Akkermansia muciniphila ABC transporter related (Amuc_0679)

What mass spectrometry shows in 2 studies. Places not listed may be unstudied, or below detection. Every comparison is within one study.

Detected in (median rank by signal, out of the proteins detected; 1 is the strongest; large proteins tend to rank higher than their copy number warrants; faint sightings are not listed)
- cultured cells — no. 760 of 1500 (1 study)

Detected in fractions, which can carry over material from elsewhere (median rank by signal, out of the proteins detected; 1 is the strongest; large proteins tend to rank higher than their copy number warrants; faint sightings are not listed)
- cultured cells, extracellular vesicles — no. 340 of 1200 (1 study)

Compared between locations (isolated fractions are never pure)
- extracellular vesicles vs EV-free supernatant [secreted fractions of Akkermansia muciniphila culture medium]: 6.4× higher (n=3)